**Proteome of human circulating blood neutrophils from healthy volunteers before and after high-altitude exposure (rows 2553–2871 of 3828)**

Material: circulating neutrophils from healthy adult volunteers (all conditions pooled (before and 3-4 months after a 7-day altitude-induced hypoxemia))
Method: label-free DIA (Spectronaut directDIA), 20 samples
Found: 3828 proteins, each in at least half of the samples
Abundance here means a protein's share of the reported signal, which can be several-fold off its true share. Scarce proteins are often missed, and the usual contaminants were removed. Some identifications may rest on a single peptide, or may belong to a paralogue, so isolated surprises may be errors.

Rank,Gene,Protein id,Amount (ppm),Seen in
2553,SRPK1,Q96SB4,3.7,20/20
2554,GPD1L,Q8N335,3.7,20/20
2555,NFYC,Q13952,3.7,20/20
2556,VPS51,Q9UID3,3.7,20/20
2557,LY75,O60449,3.7,20/20
2558,PTPN9,P43378,3.7,20/20
2559,TTC1,Q99614,3.7,20/20
2560,NFKB2,Q00653,3.7,20/20
2561,SBF1,O95248,3.7,20/20
2562,MBD2,Q9UBB5,3.7,20/20
2563,RPS29,P62273,3.7,20/20
2564,SNRPB2,P08579,3.7,20/20
2565,PPBP,P02775,3.7,20/20
2566,SPRYD4,Q8WW59,3.7,20/20
2567,KPNA1,P52294,3.6,20/20
2568,C1orf162,Q8NEQ5,3.6,20/20
2569,COMMD10,Q9Y6G5,3.6,20/20
2570,NECAP1,Q8NC96,3.6,20/20
2571,TBC1D24,Q9ULP9,3.6,20/20
2572,NELFCD,Q8IXH7,3.6,20/20
2573,SELENOF,O60613,3.6,20/20
2574,RPLP1,P05386,3.6,20/20
2575,NHP2,Q9NX24,3.6,20/20
2576,PNMA3,Q9UL41,3.6,20/20
2577,PIP4P1,Q86T03,3.6,20/20
2578,DYNLT1,P63172,3.6,20/20
2579,RBBP7,Q16576,3.6,20/20
2580,SF3A2,Q15428,3.6,20/20
2581,SERPINB2,P05120,3.6,20/20
2582,SF3B6,Q9Y3B4,3.6,20/20
2583,HDLBP,Q00341,3.6,20/20
2584,PRKAB1,Q9Y478,3.6,20/20
2585,FIP1L1,Q6UN15,3.6,20/20
2586,TECPR2,O15040,3.6,20/20
2587,GRAMD4,Q6IC98,3.6,20/20
2588,HTATSF1,O43719,3.6,20/20
2589,TM9SF3,Q9HD45,3.6,20/20
2590,PHYKPL,Q8IUZ5,3.6,20/20
2591,AMDHD2,Q9Y303,3.5,20/20
2592,STOML2,Q9UJZ1,3.5,20/20
2593,MT-ND4,P03905,3.5,20/20
2594,MPI,P34949,3.5,20/20
2595,RNF31,Q96EP0,3.5,20/20
2596,SYMPK,Q92797,3.5,20/20
2597,VAC14,Q08AM6,3.5,20/20
2598,RABIF,P47224,3.5,20/20
2599,SNW1,Q13573,3.5,20/20
2600,SNAP29,O95721,3.5,20/20
2601,VPS33B,Q9H267,3.5,20/20
2602,ENTPD1,P49961,3.5,20/20
2603,CSGALNACT2,Q8N6G5,3.5,20/20
2604,WDR11,Q9BZH6,3.5,20/20
2605,LILRA2,Q8N149,3.5,20/20
2606,FUCA2,Q9BTY2,3.5,20/20
2607,TNFRSF10C,O14798,3.5,20/20
2608,INTS14,Q96SY0,3.5,20/20
2609,RAF1,P04049,3.5,20/20
2610,CORO2A,Q92828,3.4,20/20
2611,PIK3R4,Q99570,3.4,20/20
2612,LACTB2,Q53H82,3.4,20/20
2613,TIMP1,P01033,3.4,20/20
2614,TMCC3,Q9ULS5,3.4,20/20
2615,FKBP1B,P68106,3.4,20/20
2616,ATXN3,P54252,3.4,20/20
2617,EIPR1,Q53HC9,3.4,20/20
2618,GABARAPL2,P60520,3.4,20/20
2619,PPP6R3,Q5H9R7,3.4,20/20
2620,CD58,P19256,3.4,20/20
2621,STK38L,Q9Y2H1,3.4,20/20
2622,SLC66A3,Q8N755,3.4,20/20
2623,CREB1,P16220,3.4,20/20
2624,IDUA,P35475,3.4,20/20
2625,AVL9,Q8NBF6,3.4,20/20
2626,ITPA,Q9BY32,3.3,20/20
2627,HDAC6,Q9UBN7,3.3,20/20
2628,NUDCD1,Q96RS6,3.3,20/20
2629,ARFGAP3,Q9NP61,3.3,20/20
2630,RNF114,Q9Y508,3.3,20/20
2631,PDZD8,Q8NEN9,3.3,20/20
2632,DCTN6,O00399,3.3,20/20
2633,PPME1,Q9Y570,3.3,20/20
2634,ERMP1,Q7Z2K6,3.3,20/20
2635,STX5,Q13190,3.3,20/20
2636,NDE1,Q9NXR1,3.3,20/20
2637,UQCRH,P07919,3.3,20/20
2638,RPS27,P42677,3.3,20/20
2639,IDH3A,P50213,3.2,20/20
2640,LEMD2,Q8NC56,3.2,20/20
2641,CHCHD2,Q9Y6H1,3.2,20/20
2642,MARCKSL1,P49006,3.2,20/20
2643,PDLIM1,O00151,3.2,20/20
2644,GLG1,Q92896,3.2,20/20
2645,PYM1,Q9BRP8,3.2,20/20
2646,STAMBP,O95630,3.2,20/20
2647,POLDIP3,Q9BY77,3.2,20/20
2648,VSTM1,Q6UX27,3.2,20/20
2649,CDC42SE2,Q9NRR3,3.1,20/20
2650,AGK,Q53H12,3.1,20/20
2651,OVCA2,Q8WZ82,3.1,20/20
2652,PAPOLA,P51003,3.1,20/20
2653,SMAP,O00193,3.1,20/20
2654,CHMP4A,Q9BY43,3.1,20/20
2655,VIPAS39,Q9H9C1,3.1,20/20
2656,LRRC40,Q9H9A6,3.1,20/20
2657,CARD8,Q9Y2G2,3.1,20/20
2658,SOWAHD,A6NJG2,3.1,20/20
2659,SNX17,Q15036,3.1,20/20
2660,NIPSNAP2,O75323,3.1,20/20
2661,COX5B,P10606,3.1,20/20
2662,DDI2,Q5TDH0,3.1,20/20
2663,LGALS9,O00182,3.1,20/20
2664,CALU,O43852,3.1,20/20
2665,CLASP2,O75122,3.1,20/20
2666,OPLAH,O14841,3.1,20/20
2667,NUP107,P57740,3.1,20/20
2668,SNF8,Q96H20,3.1,20/20
2669,THUMPD1,Q9NXG2,3.1,20/20
2670,NUP43,Q8NFH3,3,20/20
2671,ITGB1,P05556,3,20/20
2672,HIKESHI,Q53FT3,3,20/20
2673,RGS18,Q9NS28,3,20/20
2674,LILRB4,Q8NHJ6,3,20/20
2675,HSH2D,Q96JZ2,3,20/20
2676,DCK,P27707,3,20/20
2677,CREBBP,Q92793,3,20/20
2678,ROCK2,O75116,3,20/20
2679,ZNFX1,Q9P2E3,3,20/20
2680,TRPV2,Q9Y5S1,3,20/20
2681,INPPL1,O15357,3,20/20
2682,SLTM,Q9NWH9,3,20/20
2683,TARM1,B6A8C7,3,20/20
2684,PRMT1,Q99873,3,20/20
2685,NMNAT1,Q9HAN9,3,20/20
2686,UBE3C,Q15386,3,20/20
2687,DHRS4,Q9BTZ2,3,20/20
2688,GGT3P/GGT1,A6NGU5,3,20/20
2689,FBP2,O00757,3,20/20
2690,HMGN4,O00479,3,20/20
2691,EIF2A,Q9BY44,3,20/20
2692,LRBA,P50851,2.9,20/20
2693,NDUFA5,Q16718,2.9,20/20
2694,SRA1,Q9HD15,2.9,20/20
2695,AKT1,P31749,2.9,20/20
2696,RBKS,Q9H477,2.9,20/20
2697,ERGIC1,Q969X5,2.9,20/20
2698,GSK3B,P49841,2.9,20/20
2699,BCAP29,Q9UHQ4,2.9,20/20
2700,ARHGAP26,Q9UNA1,2.9,20/20
2701,PDE6D,O43924,2.9,20/20
2702,ACAD8,Q9UKU7,2.9,20/20
2703,CYP20A1,Q6UW02,2.9,20/20
2704,SLC30A7,Q8NEW0,2.9,20/20
2705,SLC25A12,O75746,2.9,20/20
2706,PPIL1,Q9Y3C6,2.9,20/20
2707,OTULIN,Q96BN8,2.9,20/20
2708,GSTM3,P21266,2.9,20/20
2709,MBD1,Q9UIS9,2.9,20/20
2710,RXRA,P19793,2.9,20/20
2711,RDH11,Q8TC12,2.9,20/20
2712,PLAU,P00749,2.9,20/20
2713,FLYWCH2,Q96CP2,2.8,20/20
2714,PPIG,Q13427,2.8,20/20
2715,ARHGAP17,Q68EM7,2.8,20/20
2716,WBP11,Q9Y2W2,2.8,20/20
2717,TGFBRAP1,Q8WUH2,2.8,20/20
2718,CKLF,Q9UBR5,2.8,20/20
2719,DNPH1,O43598,2.8,20/20
2720,RNF14,Q9UBS8,2.8,20/20
2721,SPNS3,Q6ZMD2,2.8,20/20
2722,PIGU,Q9H490,2.8,20/20
2723,UBQLN2,Q9UHD9,2.8,20/20
2724,ARMC8,Q8IUR7,2.8,20/20
2725,RANBP3,Q9H6Z4,2.8,20/20
2726,SART1,O43290,2.8,20/20
2727,NUP54,Q7Z3B4,2.8,20/20
2728,DENND4B,O75064,2.8,20/20
2729,P2RX4,Q99571,2.8,20/20
2730,BCL2L15,Q5TBC7,2.8,19/20
2731,RNASEH2B,Q5TBB1,2.7,20/20
2732,ASTN1,O14525,2.7,20/20
2733,DDX23,Q9BUQ8,2.7,20/20
2734,YTHDF3,Q7Z739,2.7,20/20
2735,JAGN1,Q8N5M9,2.7,20/20
2736,VCPIP1,Q96JH7,2.7,20/20
2737,IGSF6,O95976,2.7,20/20
2738,RTF1,Q92541,2.7,20/20
2739,FIS1,Q9Y3D6,2.7,20/20
2740,PLS1,Q14651,2.7,20/20
2741,DENND2D,Q9H6A0,2.7,20/20
2742,MYO1E,Q12965,2.7,20/20
2743,DIS3,Q9Y2L1,2.7,20/20
2744,SSU72,Q9NP77,2.7,20/20
2745,NCBP3,Q53F19,2.7,20/20
2746,DNAJC7,Q99615,2.7,20/20
2747,CD2AP,Q9Y5K6,2.7,20/20
2748,SLC2A5,P22732,2.7,20/20
2749,SPTLC2,O15270,2.6,20/20
2750,RNASEL,Q05823,2.6,20/20
2751,CSTF2,P33240,2.6,20/20
2752,ERAP2,Q6P179,2.6,20/20
2753,DRG2,P55039,2.6,20/20
2754,PIK3C3,Q8NEB9,2.6,20/20
2755,SLC31A1,O15431,2.6,20/20
2756,EHBP1L1,Q8N3D4,2.6,20/20
2757,HSPA6,P17066,2.6,20/20
2758,UBE2R2,Q712K3,2.6,20/20
2759,RFT1,Q96AA3,2.6,20/20
2760,TRNT1,Q96Q11,2.6,20/20
2761,ARAP3,Q8WWN8,2.6,20/20
2762,SP3,Q02447,2.6,20/20
2763,ZNF22,P17026,2.6,20/20
2764,CPOX,P36551,2.6,20/20
2765,IFIT5,Q13325,2.6,20/20
2766,CHUK,O15111,2.6,20/20
2767,MARK3,P27448,2.6,20/20
2768,SF3B4,Q15427,2.6,20/20
2769,ASPSCR1,Q9BZE9,2.6,20/20
2770,SPAG9,O60271,2.6,20/20
2771,AIG1,Q9NVV5,2.6,20/20
2772,IK,Q13123,2.5,20/20
2773,AKT2,P31751,2.5,20/20
2774,STK25,O00506,2.5,20/20
2775,TOMM70,O94826,2.5,20/20
2776,CYRIA,Q9H0Q0,2.5,20/20
2777,TPD52,P55327,2.5,20/20
2778,UMPS,P11172,2.5,20/20
2779,SNTB1,Q13884,2.5,20/20
2780,KDELR1,P24390,2.5,20/20
2781,SMNDC1,O75940,2.5,20/20
2782,PAK3,O75914,2.5,20/20
2783,ATP5F1E/ATP5F1EP2,P56381,2.5,20/20
2784,ZC3H18,Q86VM9,2.5,20/20
2785,DUSP3,P51452,2.5,20/20
2786,CD74,P04233,2.5,20/20
2787,PDCD5,O14737,2.5,20/20
2788,STX12,Q86Y82,2.5,20/20
2789,PGM3,O95394,2.5,20/20
2790,PHOSPHO1,Q8TCT1,2.5,20/20
2791,ENY2,Q9NPA8,2.5,20/20
2792,COX5A,P20674,2.5,20/20
2793,MEGF9,Q9H1U4,2.5,20/20
2794,PLA2G4A,P47712,2.5,20/20
2795,NRF1,Q16656,2.5,20/20
2796,SUPT6H,Q7KZ85,2.4,20/20
2797,AHCTF1,Q8WYP5,2.4,20/20
2798,C3AR1,Q16581,2.4,20/20
2799,MOB2,Q70IA6,2.4,20/20
2800,RIPK3,Q9Y572,2.4,20/20
2801,UBE2F,Q969M7,2.4,20/20
2802,RPL36A/RPL36AL,P83881,2.4,20/20
2803,NUDT16L1,Q9BRJ7,2.4,20/20
2804,EXOSC4,Q9NPD3,2.4,20/20
2805,TMUB2,Q71RG4,2.4,20/20
2806,TREM1,Q9NP99,2.4,20/20
2807,ATP2B3,Q16720,2.4,20/20
2808,PTP4A2,Q12974,2.4,20/20
2809,HLA-F,P30511,2.4,20/20
2810,NASP,P49321,2.4,20/20
2811,DGUOK,Q16854,2.4,20/20
2812,KCNJ15,Q99712,2.4,20/20
2813,IGHG3,P01860,2.4,20/20
2814,PNKP,Q96T60,2.4,20/20
2815,ABHD5,Q8WTS1,2.4,20/20
2816,CSDE1,O75534,2.4,20/20
2817,RAB33A,Q14088,2.3,20/20
2818,TRAPPC9,Q96Q05,2.3,20/20
2819,PIK3CB,P42338,2.3,20/20
2820,ATG5,Q9H1Y0,2.3,20/20
2821,RPS6KA5,O75582,2.3,20/20
2822,PKLR,P30613,2.3,20/20
2823,HTT,P42858,2.3,20/20
2824,NDUFA6,P56556,2.3,20/20
2825,CLEC4E,Q9ULY5,2.3,20/20
2826,TTPAL,Q9BTX7,2.3,20/20
2827,CIAPIN1,Q6FI81,2.3,20/20
2828,CSNK1A1,P48729,2.3,20/20
2829,PMVK,Q15126,2.3,20/20
2830,RPL37A,P61513,2.3,20/20
2831,MTOR,P42345,2.3,20/20
2832,CPSF3,Q9UKF6,2.3,20/20
2833,BRCC3,P46736,2.3,20/20
2834,SP1,P08047,2.3,20/20
2835,UBXN7,O94888,2.3,20/20
2836,GFPT1,Q06210,2.3,20/20
2837,KGD4,P82909,2.3,20/20
2838,MFF,Q9GZY8,2.3,20/20
2839,NSDHL,Q15738,2.3,20/20
2840,SEC62,Q99442,2.3,20/20
2841,NCK2,O43639,2.3,20/20
2842,PIP4K2C,Q8TBX8,2.3,20/20
2843,ELOVL5,Q9NYP7,2.2,20/20
2844,TIAL1,Q01085,2.2,20/20
2845,TCEAL3,Q969E4,2.2,20/20
2846,NUP133,Q8WUM0,2.2,20/20
2847,ATG4B,Q9Y4P1,2.2,20/20
2848,MTMR9,Q96QG7,2.2,20/20
2849,SQSTM1,Q13501,2.2,20/20
2850,POLR2C,P19387,2.2,20/20
2851,NDUFS8,O00217,2.2,20/20
2852,ARHGEF4,Q9NR80,2.2,20/20
2853,LMBRD1,Q9NUN5,2.2,20/20
2854,PRUNE2,Q8WUY3,2.2,20/20
2855,PPP1R8,Q12972,2.2,20/20
2856,PPIF,P30405,2.2,20/20
2857,BCL7C,Q8WUZ0,2.2,20/20
2858,TUBGCP2,Q9BSJ2,2.2,20/20
2859,XPO6,Q96QU8,2.2,20/20
2860,GPAT4,Q86UL3,2.2,20/20
2861,ORMDL1,Q9P0S3,2.2,20/20
2862,ACSS1,Q9NUB1,2.2,20/20
2863,MAP7D1,Q3KQU3,2.2,20/20
2864,APOL2,Q9BQE5,2.2,20/20
2865,AQR,O60306,2.2,20/20
2866,USP3,Q9Y6I4,2.1,20/20
2867,ZC3H4,Q9UPT8,2.1,20/20
2868,TMEM50A,O95807,2.1,20/20
2869,UBE2H,P62256,2.1,20/20
2870,IKZF1,Q13422,2.1,20/20
2871,RBPJ,Q06330,2.1,20/20